ZMO1800 – Phenazine biosynthesis protein PhzF family in Zymomonas mobilis

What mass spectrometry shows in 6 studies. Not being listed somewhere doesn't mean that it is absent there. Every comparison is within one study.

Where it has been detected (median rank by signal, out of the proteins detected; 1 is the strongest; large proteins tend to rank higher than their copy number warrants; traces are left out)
cultured cells: no. 660 of 1500 (6 studies, 620 to 690)

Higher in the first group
aerobic vs anaerobic growth, rich medium, growth phase [Zymomonas mobilis ZM4 cells grown in rich medium with glucose]: 1.7-fold (n=3)
aerobic vs anaerobic growth, rich medium, stationary phase [Zymomonas mobilis ZM4 cells grown in rich medium with glucose]: 3-fold (n=3)

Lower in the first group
sucrose-adapted growth vs glucose growth [extracellular fraction (culture supernatant) of Zymomonas mobilis ZM4 expressing Caulobacter crescentus glycosyl hydrolase GH3]: 1.7-fold (n=3)